== Cricetulus griseus I79_020389 (Spectrin alpha chain, brain) ==

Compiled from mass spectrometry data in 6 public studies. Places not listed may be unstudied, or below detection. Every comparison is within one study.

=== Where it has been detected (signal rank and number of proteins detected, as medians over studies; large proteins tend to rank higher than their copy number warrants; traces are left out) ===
* CHO-K1GS cells	#20 of 4700 (1 study)
* CHO-K1 cells	#250 of 3700 (4 studies, 14 to 700)

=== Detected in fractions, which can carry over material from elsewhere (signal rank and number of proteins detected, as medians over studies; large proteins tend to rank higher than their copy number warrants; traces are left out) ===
* CHO cells, subcellular fractions pooled	#300 of 4600 (1 study)

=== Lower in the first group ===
* non-antibody-producing CHO-K1GS cells grown in shake-flask culture | stationary phase (168 h) vs exponential growth phase (96 h) | 1.5-fold (n=4)

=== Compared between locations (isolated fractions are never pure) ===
* Cricetulus griseus CHO-K1 cells | small extracellular vesicles vs soluble host cell protein, late death phase | quantified only in EV late death (n=2)